# Succinic acid (entries 1 to 238 of 716)

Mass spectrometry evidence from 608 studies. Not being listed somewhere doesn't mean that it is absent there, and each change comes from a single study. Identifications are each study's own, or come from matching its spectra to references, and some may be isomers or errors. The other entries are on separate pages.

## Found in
- blood plasma (Homo sapiens) | 49 studies
- liver (Mus musculus) | 37 studies
- blood serum (Mus musculus) | 32 studies
- blood serum (Homo sapiens) | 31 studies
- blood plasma (Mus musculus) | 28 studies
- heart (Mus musculus) | 15 studies
- feces (Homo sapiens) | 11 studies
- feces (Mus musculus) | 11 studies
- urine (Homo sapiens) | 10 studies
- skeletal muscle (Mus musculus) | 10 studies
- kidney (Mus musculus) | 9 studies
- cerebrospinal fluid (Homo sapiens) | 8 studies
- brain (Mus musculus) | 8 studies
- bone marrow-derived macrophages (Mus musculus) | 8 studies
- liver (Rattus norvegicus) | 8 studies
- lung (Mus musculus) | 7 studies
- gastrocnemius muscle (Mus musculus) | 7 studies
- cecal contents (Mus musculus) | 7 studies
- cultured cells (Saccharomyces cerevisiae) | 7 studies
- cultured cells (Escherichia coli) | 6 studies
- liver (Homo sapiens) | 6 studies
- K562 cells (Homo sapiens) | 6 studies
- CD8 T cells (Mus musculus) | 6 studies
- blood plasma (Rattus norvegicus) | 6 studies
- MCF-7 cells (Homo sapiens) | 5 studies
- cerebrospinal fluid (Mus musculus) | 5 studies
- spleen (Mus musculus) | 5 studies
- hippocampus (Mus musculus) | 5 studies
- blood (Homo sapiens) | 4 studies
- left ventricle (Homo sapiens) | 4 studies
- quadriceps muscle (Mus musculus) | 4 studies
- urine (Mus musculus) | 4 studies
- cultured cells (Synechococcus elongatus) | 4 studies
- feces (microbial community with Homo sapiens) | 4 studies
- skeletal muscle (Bos taurus) | 3 studies
- red blood cells (Homo sapiens) | 3 studies
- U2OS cells (Homo sapiens) | 3 studies
- HEK293T cells (Homo sapiens) | 3 studies
- HEK293 cells (Homo sapiens) | 3 studies
- leaf (Lactuca sativa) | 3 studies
- retina (Mus musculus) | 3 studies
- cecum (Mus musculus) | 3 studies
- cortex (Mus musculus) | 3 studies
- hippocampus (Rattus norvegicus) | 3 studies
- urine (Rattus norvegicus) | 3 studies
- heart (Rattus norvegicus) | 3 studies
- cultured cells (Salmonella enterica) | 3 studies
- cultured cells (Streptococcus mutans) | 3 studies
- shoot (Arabidopsis thaliana) | 2 studies
- leaf (Arabidopsis thaliana) | 2 studies
- root (Arabidopsis thaliana) | 2 studies
- uterine fluid (Bos taurus) | 2 studies
- blood serum (Canis lupus familiaris) | 2 studies
- larva (Danio rerio) | 2 studies
- liver (Danio rerio) | 2 studies
- whole body (Drosophila melanogaster) | 2 studies
- head (Drosophila melanogaster) | 2 studies
- pancreas (Homo sapiens) | 2 studies
- saliva (Homo sapiens) | 2 studies
- fibroblasts (Homo sapiens) | 2 studies
- induced neurons (Homo sapiens) | 2 studies
- breast milk (Homo sapiens) | 2 studies
- 786-O cells (Homo sapiens) | 2 studies
- PC-3 cells (Homo sapiens) | 2 studies
- platelets (Homo sapiens) | 2 studies
- xenograft tumor (Homo sapiens with Mus musculus) | 2 studies
- A375 cells (Homo sapiens) | 2 studies
- right ventricle (Homo sapiens) | 2 studies
- A549 cells (Homo sapiens) | 2 studies
- SEM cells (Homo sapiens) | 2 studies
- MDA-MB-231 cells (Homo sapiens) | 2 studies
- embryo (Hordeum vulgare) | 2 studies
- placenta (Mus musculus) | 2 studies
- soleus muscle (Mus musculus) | 2 studies
- small intestine contents (Mus musculus) | 2 studies
- heart ventricle (Mus musculus) | 2 studies
- brown adipose tissue (Mus musculus) | 2 studies
- CD4+ T cells (Mus musculus) | 2 studies
- macrophages (Mus musculus) | 2 studies
- peritoneal macrophages (Mus musculus) | 2 studies
- colon (Mus musculus) | 2 studies
- cerebral cortex (Mus musculus) | 2 studies
- microglia (Mus musculus) | 2 studies
- 3T3-L1 cells (Mus musculus) | 2 studies
- frontal cortex (Mus musculus) | 2 studies
- blood serum (Rattus norvegicus) | 2 studies
- right ventricle (Rattus norvegicus) | 2 studies
- cultured cells (Staphylococcus aureus) | 2 studies
- kernel (Zea mays) | 2 studies
- leaf (Zea mays) | 2 studies
- feces (microbial community with Mus musculus) | 2 studies
- cultured cells (Acinetobacter johnsonii) | 1 study
- cultured cells (Acinetobacter radioresistens) | 1 study
- eggs (Aedes albopictus) | 1 study
- bulb (Allium sativum) | 1 study
- mature leaf (Amaranthus caudatus) | 1 study
- root (Amaranthus caudatus) | 1 study
- young leaf (Amaranthus caudatus) | 1 study
- whole animal (Aphaenogaster picea) | 1 study
- seedling (Arabidopsis thaliana) | 1 study
- seedling shoots (Arabidopsis thaliana) | 1 study
- inflorescence (Arabidopsis thaliana) | 1 study
- cultured cells (Auxenochlorella protothecoides) | 1 study
- merozoites (Babesia divergens) | 1 study
- cultured cells (Bacillus subtilis) | 1 study
- cultured cells (Beauveria bassiana) | 1 study
- edible part (Beta vulgaris) | 1 study
- blood serum (Bos indicus) | 1 study
- blood serum (Bos taurus) | 1 study
- blood plasma (Bos taurus) | 1 study
- aortic endothelial cells (Bos taurus) | 1 study
- hypocotyl explant (Brassica napus) | 1 study
- root (Brassica napus with Plasmodiophora brassicae) | 1 study
- leaf (Brassica nigra) | 1 study
- cultured cells (Breviolum minutum) | 1 study
- whole animal (Caenorhabditis elegans) | 1 study
- L1 larva (Caenorhabditis elegans) | 1 study
- cultured cells (Candida albicans) | 1 study
- duodenum (Canis lupus familiaris) | 1 study
- ileum (Canis lupus familiaris) | 1 study
- colon (Canis lupus familiaris) | 1 study
- rectum (Canis lupus familiaris) | 1 study
- biceps femoris muscle (Canis lupus familiaris) | 1 study
- long digital extensor muscle (Canis lupus familiaris) | 1 study
- MDCK cells (Canis lupus familiaris) | 1 study
- feces (Canis lupus familiaris) | 1 study
- blood plasma (Capra hircus) | 1 study
- milk (Capra hircus) | 1 study
- whole larvae (Centroptilum triangulifer) | 1 study
- cultured cells (Chlamydomonas reinhardtii) | 1 study
- root (Cynodon transvaalensis with Belonolaimus longicaudatus) | 1 study
- whole larva (Danio rerio) | 1 study
- embryo (Danio rerio) | 1 study
- brain (Danio rerio) | 1 study
- eye (Danio rerio) | 1 study
- fin (Danio rerio) | 1 study
- heart (Danio rerio) | 1 study
- intestine (Danio rerio) | 1 study
- muscle (Danio rerio) | 1 study
- blood serum (Danio rerio) | 1 study
- edible part (Daucus carota) | 1 study
- larva (Drosophila melanogaster) | 1 study
- whole body (Drosophila pseudoobscura) | 1 study
- whole body (Drosophila sechellia) | 1 study
- whole body (Drosophila simulans) | 1 study
- larva (Duponchelia fovealis) | 1 study
- larva (Duponchelia fovealis with Beauveria bassiana) | 1 study
- biofilm (Escherichia coli) | 1 study
- feces (Felis catus) | 1 study
- edible part (Fragaria x ananassa) | 1 study
- fruit (Fragaria x ananassa) | 1 study
- cultured cells (Haemophilus influenzae) | 1 study
- latex (Hevea brasiliensis) | 1 study
- MDA-MB-468 cells (Homo sapiens) | 1 study
- scalp (Homo sapiens) | 1 study
- AML cell lines (Homo sapiens) | 1 study
- armpit skin surface (Homo sapiens) | 1 study
- HL-60 cells (Homo sapiens) | 1 study
- keratinocytes (Homo sapiens) | 1 study
- melanoma cells (Homo sapiens) | 1 study
- pancreatic cyst fluid (Homo sapiens) | 1 study
- pluripotent stem cells (Homo sapiens) | 1 study
- prostate (Homo sapiens) | 1 study
- muscle (Homo sapiens) | 1 study
- HT-29 cells (Homo sapiens) | 1 study
- skeletal muscle (Homo sapiens) | 1 study
- DIPG cells (Homo sapiens) | 1 study
- HepG2 cells (Homo sapiens) | 1 study
- skin fibroblasts (Homo sapiens) | 1 study
- HTR-8/SVneo cells (Homo sapiens) | 1 study
- blood serum (Homo sapiens with Plasmodium falciparum) | 1 study
- feces (Homo sapiens with microbial community) | 1 study
- NCI/ADR-RES cells (Homo sapiens) | 1 study
- 8988T cells (Homo sapiens) | 1 study
- melanoma xenograft tumor (Homo sapiens with Mus musculus) | 1 study
- blood platelets (Homo sapiens) | 1 study
- CAR T cells (Homo sapiens) | 1 study
- HT-1080 cells (Homo sapiens) | 1 study
- HaCaT cells (Homo sapiens) | 1 study
- HK-2 cells (Homo sapiens) | 1 study
- 786-M1A cells (Homo sapiens) | 1 study
- 786-M2A cells (Homo sapiens) | 1 study
- HOG cells (Homo sapiens) | 1 study
- MOLM-13 cells (Homo sapiens) | 1 study
- midbrain organoids (Homo sapiens) | 1 study
- thyroid (Homo sapiens) | 1 study
- hPSC-derived Schwann cells (Homo sapiens) | 1 study
- fallopian tube epithelial cells (Homo sapiens) | 1 study
- ovarian cancer cells (Homo sapiens) | 1 study
- BIN-67 cells (Homo sapiens) | 1 study
- UOK262 cells (Homo sapiens) | 1 study
- A549 cells (Homo sapiens with Rickettsia parkeri) | 1 study
- amniotic fluid (Homo sapiens) | 1 study
- cerebellum (Homo sapiens) | 1 study
- inferior temporal gyrus (Homo sapiens) | 1 study
- ICC21 cells (Homo sapiens) | 1 study
- prostate tumor xenograft (Homo sapiens with Mus musculus) | 1 study
- multiple myeloma cells (Homo sapiens) | 1 study
- SGBS cells (Homo sapiens) | 1 study
- SGBS adipocytes (Homo sapiens) | 1 study
- peripheral blood mononuclear cells (Homo sapiens) | 1 study
- tumor-associated myeloid cells (Homo sapiens) | 1 study
- colorectal cancer cells (Homo sapiens) | 1 study
- rectal tumor (Homo sapiens) | 1 study
- KURAMOCHI cells (Homo sapiens) | 1 study
- cortical organoids (Homo sapiens) | 1 study
- CD8 CAR-T cells (Homo sapiens) | 1 study
- primary tumor (Homo sapiens) | 1 study
- metastatic tumor (Homo sapiens) | 1 study
- glioblastoma cells (Homo sapiens) | 1 study
- JHOC-5 cells (Homo sapiens) | 1 study
- skin-derived cells (Homo sapiens) | 1 study
- BT-474 cells (Homo sapiens) | 1 study
- HCC1806 cells (Homo sapiens) | 1 study
- pulmonary artery smooth muscle cells (Homo sapiens) | 1 study
- MDA-MB-453 cells (Homo sapiens) | 1 study
- lymphoblastoid cells (Homo sapiens) | 1 study
- iPSC-derived cardiomyocytes (Homo sapiens) | 1 study
- lung tumor (Homo sapiens) | 1 study
- MIA PaCa-2 cells (Homo sapiens) | 1 study
- iPSC-derived microglia (Homo sapiens) | 1 study
- red blood cells (Homo sapiens with Plasmodium falciparum) | 1 study
- monocytes (Homo sapiens) | 1 study
- vitreous humor (Homo sapiens) | 1 study
- CAL-51 cells (Homo sapiens) | 1 study
- A375-VR cells (Homo sapiens) | 1 study
- red blood cells (Homo sapiens with Babesia divergens) | 1 study
- MCF10A cells (Homo sapiens) | 1 study
- natural killer cells (Homo sapiens) | 1 study
- IMR-90 cells (Homo sapiens) | 1 study
- A-498 cells (Homo sapiens) | 1 study
- UMRC-2 cells (Homo sapiens) | 1 study
- UMRC-6 cells (Homo sapiens) | 1 study
- clear cell renal cell carcinoma (Homo sapiens) | 1 study
- kidney (Homo sapiens) | 1 study
- right atrium (Homo sapiens) | 1 study
- cerebral cortex (Homo sapiens) | 1 study
- lymphoblastoid cell lines (Homo sapiens) | 1 study